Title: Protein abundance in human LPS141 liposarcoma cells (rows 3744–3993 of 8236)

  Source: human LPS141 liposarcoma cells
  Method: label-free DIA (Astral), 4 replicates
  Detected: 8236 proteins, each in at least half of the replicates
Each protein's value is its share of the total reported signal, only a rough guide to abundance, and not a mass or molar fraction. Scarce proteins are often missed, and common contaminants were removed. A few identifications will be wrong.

Rank,Gene name,Description,Share (ppm),Found in
3744,PCM1,Pericentriolar material 1 protein,22,4/4
3745,OGFOD3,2-oxoglutarate and iron-dependent oxygenase domain-containing protein 3,22,4/4
3746,CHD2,Chromodomain-helicase-DNA-binding protein 2,22,4/4
3747,FHOD1,FH1/FH2 domain-containing protein 1,22,4/4
3748,ECD,Protein ecdysoneless homolog,22,4/4
3749,TMF1,TATA element modulatory factor,22,4/4
3750,STK39,STE20/SPS1-related proline-alanine-rich protein kinase,22,4/4
3751,EMC3,ER membrane protein complex subunit 3,22,4/4
3752,POGZ,Pogo transposable element with ZNF domain,22,4/4
3753,GNAI1,Guanine nucleotide-binding protein G(i) subunit alpha-1,22,4/4
3754,ZBTB8OS,Protein archease,22,4/4
3755,TWSG1,Twisted gastrulation protein homolog 1,22,4/4
3756,HEATR3,HEAT repeat-containing protein 3,22,4/4
3757,SLC25A22,Mitochondrial glutamate carrier 1,22,4/4
3758,EFL1,Elongation factor-like GTPase 1,22,4/4
3759,SCAF1,"Splicing factor, arginine/serine-rich 19",22,4/4
3760,BUB1B,Mitotic checkpoint serine/threonine-protein kinase BUB1 beta,22,4/4
3761,ZNF346,Zinc finger protein 346,22,4/4
3762,BCKDHA,"2-oxoisovalerate dehydrogenase subunit alpha, mitochondrial",22,4/4
3763,RNASEH2B,Ribonuclease H2 subunit B,22,4/4
3764,CASP8,Caspase-8,22,4/4
3765,MINPP1,Multiple inositol polyphosphate phosphatase 1,22,4/4
3766,ANKHD1,Ankyrin repeat and KH domain-containing protein 1,22,4/4
3767,SCRN2,Secernin-2,22,4/4
3768,YES1,Tyrosine-protein kinase Yes,22,4/4
3769,UBE2L6,Ubiquitin/ISG15-conjugating enzyme E2 L6,22,4/4
3770,MRM3,"rRNA methyltransferase 3, mitochondrial",22,4/4
3771,SMURF1,E3 ubiquitin-protein ligase SMURF1,22,2/4
3772,FNBP1,Formin-binding protein 1,22,4/4
3773,PIK3C2A,Phosphatidylinositol 4-phosphate 3-kinase C2 domain-containing subunit alpha,22,4/4
3774,CEPT1,Choline/ethanolaminephosphotransferase 1,22,4/4
3775,BRD9,Bromodomain-containing protein 9,22,4/4
3776,MTG1,Mitochondrial ribosome-associated GTPase 1,22,4/4
3777,GUF1,"Translation factor GUF1, mitochondrial",22,4/4
3778,CDKAL1,Threonylcarbamoyladenosine tRNA methylthiotransferase,22,4/4
3779,FIBP,Acidic fibroblast growth factor intracellular-binding protein,22,4/4
3780,DES,Desmin,22,4/4
3781,NDUFAF1,"Complex I intermediate-associated protein 30, mitochondrial",22,4/4
3782,NR2C2,Nuclear receptor subfamily 2 group C member 2,22,4/4
3783,B3GALT6,"Beta-1,3-galactosyltransferase 6",22,4/4
3784,SRGAP2,SLIT-ROBO Rho GTPase-activating protein 2,22,4/4
3785,ULBP2/RAET1L/RAET1G,UL16-binding protein 2,22,4/4
3786,USP36,Ubiquitin carboxyl-terminal hydrolase 36,22,4/4
3787,CYBC1,Cytochrome b-245 chaperone 1,22,4/4
3788,MAVS,Mitochondrial antiviral-signaling protein,22,4/4
3789,ISYNA1,Inositol-3-phosphate synthase 1,22,4/4
3790,RAB6B,Ras-related protein Rab-6B,22,4/4
3791,ALDH6A1,"Methylmalonate-semialdehyde/malonate-semialdehyde dehydrogenase [acylating], mitochondrial",22,4/4
3792,ITPK1,Inositol-tetrakisphosphate 1-kinase,22,4/4
3793,HIP1R,Huntingtin-interacting protein 1-related protein,22,4/4
3794,SMPD4,Sphingomyelin phosphodiesterase 4,22,4/4
3795,CHM,Rab proteins geranylgeranyltransferase component A 1,22,4/4
3796,TOM1L1,TOM1-like protein 1,22,4/4
3797,FDFT1,Squalene synthase,22,4/4
3798,NCK1,SH2/SH3 adapter protein NCK1,22,4/4
3799,SLC12A4,Solute carrier family 12 member 4,22,4/4
3800,ZCCHC8,Zinc finger CCHC domain-containing protein 8,22,4/4
3801,SPATS2,Spermatogenesis-associated serine-rich protein 2,22,4/4
3802,SMG9,Nonsense-mediated mRNA decay factor SMG9,22,4/4
3803,MARK2,Serine/threonine-protein kinase MARK2,22,4/4
3804,VIRMA,Protein virilizer homolog,22,4/4
3805,TRIM32,E3 ubiquitin-protein ligase TRIM32,22,4/4
3806,MLLT1,Protein ENL,22,4/4
3807,NELFA,Negative elongation factor A,22,4/4
3808,BPTF,Nucleosome-remodeling factor subunit BPTF,22,4/4
3809,CC2D1A,Coiled-coil and C2 domain-containing protein 1A,22,4/4
3810,TMEM38B,Trimeric intracellular cation channel type B,22,4/4
3811,PIP5K1A/PIPSL,Phosphatidylinositol 4-phosphate 5-kinase type-1 alpha,21,4/4
3812,PLEKHF1,Pleckstrin homology domain-containing family F member 1,21,4/4
3813,NCOR2,Nuclear receptor corepressor 2,21,4/4
3814,UFSP2,Ufm1-specific protease 2,21,4/4
3815,CUX1,Homeobox protein cut-like 1,21,4/4
3816,POLD3,DNA polymerase delta subunit 3,21,4/4
3817,KDM3B,Lysine-specific demethylase 3B,21,4/4
3818,RHOT2,Mitochondrial Rho GTPase 2,21,4/4
3819,GATB,"Glutamyl-tRNA(Gln) amidotransferase subunit B, mitochondrial",21,4/4
3820,TMEM65,Transmembrane protein 65,21,4/4
3821,FUCA2,Plasma alpha-L-fucosidase,21,4/4
3822,ARL6IP6,ADP-ribosylation factor-like protein 6-interacting protein 6,21,4/4
3823,ACTR8,Actin-related protein 8,21,4/4
3824,GLCE,D-glucuronyl C5-epimerase,21,4/4
3825,TIMM29,Mitochondrial import inner membrane translocase subunit Tim29,21,4/4
3826,CDK2AP1/CDK2AP2,Cyclin-dependent kinase 2-associated protein 1,21,4/4
3827,BET1,BET1 homolog,21,4/4
3828,LAMTOR2,Ragulator complex protein LAMTOR2,21,4/4
3829,RNF213,E3 ubiquitin-protein ligase RNF213,21,4/4
3830,TRAPPC4,Trafficking protein particle complex subunit 4,21,4/4
3831,STARD3NL,STARD3 N-terminal-like protein,21,4/4
3832,RUNX3,Runt-related transcription factor 3,21,4/4
3833,POFUT2,GDP-fucose protein O-fucosyltransferase 2,21,4/4
3834,DDAH2,Putative hydrolase DDAH2,21,4/4
3835,PHF8,Histone lysine demethylase PHF8,21,4/4
3836,PIP4P2,"Type 2 phosphatidylinositol 4,5-bisphosphate 4-phosphatase",21,4/4
3837,ELOA,Elongin-A,21,4/4
3838,OBSL1,Obscurin-like protein 1,21,4/4
3839,ALG9,"Alpha-1,2-mannosyltransferase ALG9",21,4/4
3840,MEPCE,7SK snRNA methylphosphate capping enzyme,21,4/4
3841,SAMD4B,Protein Smaug homolog 2,21,4/4
3842,METTL3,N(6)-adenosine-methyltransferase catalytic subunit METTL3,21,4/4
3843,KHDC4,KH homology domain-containing protein 4,21,4/4
3844,ABHD16A,Phosphatidylserine lipase ABHD16A,21,4/4
3845,SELENOH,Selenoprotein H,21,4/4
3846,EOGT,EGF domain-specific O-linked N-acetylglucosamine transferase,21,4/4
3847,TRIM5,Tripartite motif-containing protein 5,21,4/4
3848,XPO4,Exportin-4,21,4/4
3849,TRIP12,E3 ubiquitin-protein ligase TRIP12,21,4/4
3850,ARHGAP35,Rho GTPase-activating protein 35,21,4/4
3851,ACYP1,Acylphosphatase-1,21,4/4
3852,DGUOK,"Deoxyguanosine kinase, mitochondrial",21,4/4
3853,VPS36,Vacuolar protein-sorting-associated protein 36,21,4/4
3854,KNTC1,Kinetochore-associated protein 1,21,4/4
3855,SMAD4,Mothers against decapentaplegic homolog 4,21,4/4
3856,PSMB10,Proteasome subunit beta type-10,21,4/4
3857,NAA30,N-alpha-acetyltransferase 30,21,4/4
3858,GLB1,Beta-galactosidase,21,4/4
3859,TRIM22,E3 ubiquitin-protein ligase TRIM22,21,4/4
3860,POLA1,DNA polymerase alpha catalytic subunit,21,4/4
3861,AARS2,"Alanine--tRNA ligase, mitochondrial",21,4/4
3862,MTMR9,Myotubularin-related protein 9,21,4/4
3863,TSPYL1,Testis-specific Y-encoded-like protein 1,21,4/4
3864,HELLS,Lymphoid-specific helicase,21,4/4
3865,CHCHD4,Mitochondrial intermembrane space import and assembly protein 40,21,4/4
3866,ERCC5,DNA excision repair protein ERCC-5,21,4/4
3867,SCO2,"Protein SCO2 homolog, mitochondrial",21,4/4
3868,USP16,Ubiquitin carboxyl-terminal hydrolase 16,21,4/4
3869,GGCX,Vitamin K-dependent gamma-carboxylase,21,4/4
3870,TACC2,Transforming acidic coiled-coil-containing protein 2,21,4/4
3871,METTL14,N(6)-adenosine-methyltransferase non-catalytic subunit METTL14,21,4/4
3872,HDAC7,Histone deacetylase 7,21,4/4
3873,ABT1,Activator of basal transcription 1,21,4/4
3874,ANKRD50,Ankyrin repeat domain-containing protein 50,21,4/4
3875,ZNF384,Zinc finger protein 384,21,4/4
3876,CPPED1,Serine/threonine-protein phosphatase CPPED1,21,4/4
3877,CRELD2,Protein disulfide isomerase CRELD2,21,4/4
3878,CCDC59,Thyroid transcription factor 1-associated protein 26,21,4/4
3879,SF3B5,Splicing factor 3B subunit 5,21,4/4
3880,NIPSNAP3A,Protein NipSnap homolog 3A,21,4/4
3881,TSC22D2,TSC22 domain family protein 2,21,4/4
3882,GCAT,"2-amino-3-ketobutyrate coenzyme A ligase, mitochondrial",21,4/4
3883,MYL6B,Myosin light chain 6B,21,4/4
3884,MBOAT1,Membrane-bound glycerophospholipid O-acyltransferase 1,21,4/4
3885,RABEP2,Rab GTPase-binding effector protein 2,21,4/4
3886,PLD3,5'-3' exonuclease PLD3,21,4/4
3887,SGF29,SAGA-associated factor 29,21,4/4
3888,KNOP1,Lysine-rich nucleolar protein 1,21,4/4
3889,CLK1,Dual specificity protein kinase CLK1,21,4/4
3890,CTSL,Procathepsin L,21,4/4
3891,DNASE2,Deoxyribonuclease-2-alpha,21,4/4
3892,COQ6,"Ubiquinone biosynthesis monooxygenase COQ6, mitochondrial",21,4/4
3893,PIK3R4,Phosphoinositide 3-kinase regulatory subunit 4,20,4/4
3894,RIPK2,Receptor-interacting serine/threonine-protein kinase 2,20,4/4
3895,CLCN7,H(+)/Cl(-) exchange transporter 7,20,4/4
3896,SDE2,Splicing regulator SDE2,20,4/4
3897,SLC25A20,Mitochondrial carnitine/acylcarnitine carrier protein,20,4/4
3898,CHMP7,Charged multivesicular body protein 7,20,4/4
3899,PRR11,Proline-rich protein 11,20,4/4
3900,FECH,"Ferrochelatase, mitochondrial",20,4/4
3901,FRS2,Fibroblast growth factor receptor substrate 2,20,4/4
3902,EIPR1,EARP and GARP complex-interacting protein 1,20,4/4
3903,LRRC42,Leucine-rich repeat-containing protein 42,20,4/4
3904,RP9,Retinitis pigmentosa 9 protein,20,4/4
3905,COMMD9,COMM domain-containing protein 9,20,4/4
3906,COQ5,"2-methoxy-6-polyprenyl-1,4-benzoquinol methylase, mitochondrial",20,4/4
3907,NTAQ1,Protein N-terminal glutamine amidohydrolase,20,4/4
3908,FNTA,Protein farnesyltransferase/geranylgeranyltransferase type-1 subunit alpha,20,4/4
3909,ATF1,Cyclic AMP-dependent transcription factor ATF-1,20,4/4
3910,TRAF6,TNF receptor-associated factor 6,20,4/4
3911,AP1AR,AP-1 complex-associated regulatory protein,20,4/4
3912,ANKH,Mineralization regulator ANKH,20,4/4
3913,TGFBI,Transforming growth factor-beta-induced protein ig-h3,20,4/4
3914,TOR1B,Torsin-1B,20,4/4
3915,NADK2,"NAD kinase 2, mitochondrial",20,4/4
3916,NUDT4/NUDT4B,Diphosphoinositol polyphosphate phosphohydrolase 2,20,4/4
3917,IPO8,Importin-8,20,4/4
3918,ARHGEF40,Rho guanine nucleotide exchange factor 40,20,4/4
3919,TRMT10A,tRNA methyltransferase 10 homolog A,20,4/4
3920,MAPKAPK2,MAP kinase-activated protein kinase 2,20,4/4
3921,GOLM1,Golgi membrane protein 1,20,4/4
3922,STAT5A/STAT5B,Signal transducer and activator of transcription 5A,20,4/4
3923,MPZL1,Myelin protein zero-like protein 1,20,4/4
3924,SPTY2D1,Protein SPT2 homolog,20,4/4
3925,LGALS8,Galectin-8,20,4/4
3926,CTNNA2,Catenin alpha-2,20,2/4
3927,PIMREG,Protein PIMREG,20,4/4
3928,FAM136A,Protein FAM136A,20,4/4
3929,RELCH,RAB11-binding protein RELCH,20,4/4
3930,NFKB2,Nuclear factor NF-kappa-B p100 subunit,20,4/4
3931,N4BP1,NEDD4-binding protein 1,20,4/4
3932,TMEM30A,Cell cycle control protein 50A,20,4/4
3933,ADD2,Beta-adducin,20,4/4
3934,DIDO1,Death-inducer obliterator 1,20,4/4
3935,CTDP1,RNA polymerase II subunit A C-terminal domain phosphatase,20,4/4
3936,CHURC1,Protein Churchill,20,4/4
3937,FLYWCH2,FLYWCH family member 2,20,4/4
3938,MEN1,Menin,20,4/4
3939,MRGBP,MRG/MORF4L-binding protein,20,4/4
3940,MLST8,Target of rapamycin complex subunit LST8,20,4/4
3941,RABAC1,Prenylated Rab acceptor protein 1,20,4/4
3942,RETREG3,Reticulophagy regulator 3,20,4/4
3943,ABHD12,Lysophosphatidylserine lipase ABHD12,20,4/4
3944,MAN1B1,"Endoplasmic reticulum mannosyl-oligosaccharide 1,2-alpha-mannosidase",20,4/4
3945,RAB24,Ras-related protein Rab-24,20,4/4
3946,MALT1,Mucosa-associated lymphoid tissue lymphoma translocation protein 1,20,4/4
3947,ALDH16A1,Aldehyde dehydrogenase family 16 member A1,20,4/4
3948,TRAPPC2L,Trafficking protein particle complex subunit 2-like protein,20,4/4
3949,MCM3AP,Germinal-center associated nuclear protein,20,4/4
3950,WARS2,"Tryptophan--tRNA ligase, mitochondrial",20,4/4
3951,FAM114A1,Protein NOXP20,20,4/4
3952,FAM118B,Protein FAM118B,20,4/4
3953,TRIM47,E3 ubiquitin-protein ligase TRIM47,20,4/4
3954,CCNA2,Cyclin-A2,20,4/4
3955,WASHC3,WASH complex subunit 3,20,4/4
3956,RAB9A,Ras-related protein Rab-9A,20,4/4
3957,GLRX5,"Glutaredoxin-related protein 5, mitochondrial",20,4/4
3958,PDLIM2,PDZ and LIM domain protein 2,20,4/4
3959,SLC12A7,Solute carrier family 12 member 7,20,4/4
3960,TYW3,tRNA wybutosine-synthesizing protein 3 homolog,20,4/4
3961,ZCCHC3,Zinc finger CCHC domain-containing protein 3,20,4/4
3962,OPTN,Optineurin,20,4/4
3963,DHRS4L1/DHRS4,Putative dehydrogenase/reductase SDR family member 4-like 1,20,4/4
3964,ADA,Adenosine deaminase,20,4/4
3965,EPS15,Epidermal growth factor receptor substrate 15,20,4/4
3966,TBC1D10B,TBC1 domain family member 10B,20,4/4
3967,MAN1A2,"Mannosyl-oligosaccharide 1,2-alpha-mannosidase IB",20,4/4
3968,OBSCN,Obscurin,20,2/4
3969,GPATCH11,G patch domain-containing protein 11,20,4/4
3970,AGPAT4,1-acyl-sn-glycerol-3-phosphate acyltransferase delta,20,4/4
3971,ELP6,Elongator complex protein 6,20,4/4
3972,ELP2,Elongator complex protein 2,20,4/4
3973,ZMYND8,MYND-type zinc finger-containing chromatin reader ZMYND8,20,4/4
3974,GCC2,GRIP and coiled-coil domain-containing protein 2,20,4/4
3975,TRIOBP,TRIO and F-actin-binding protein,20,4/4
3976,ITGB2,Integrin beta-2,20,4/4
3977,VPS51,Vacuolar protein sorting-associated protein 51 homolog,20,4/4
3978,TRAPPC8,Trafficking protein particle complex subunit 8,20,4/4
3979,GLIPR2,Golgi-associated plant pathogenesis-related protein 1,20,4/4
3980,SCCPDH,Saccharopine dehydrogenase-like oxidoreductase,20,4/4
3981,REXO4,RNA exonuclease 4,20,4/4
3982,TMTC3,Protein O-mannosyl-transferase TMTC3,20,4/4
3983,GTF2H3,General transcription factor IIH subunit 3,20,4/4
3984,PPP4R2,Serine/threonine-protein phosphatase 4 regulatory subunit 2,20,4/4
3985,ARHGAP18,Rho GTPase-activating protein 18,20,4/4
3986,MTR,Methionine synthase,20,4/4
3987,CHKA,Choline kinase alpha,20,4/4
3988,TBC1D13,TBC1 domain family member 13,20,4/4
3989,TDP2,Tyrosyl-DNA phosphodiesterase 2,19,4/4
3990,ORC2,Origin recognition complex subunit 2,19,4/4
3991,BET1L,BET1-like protein,19,4/4
3992,LYPLAL1,Lysophospholipase-like protein 1,19,4/4
3993,HDDC2,5'-deoxynucleotidase HDDC2,19,4/4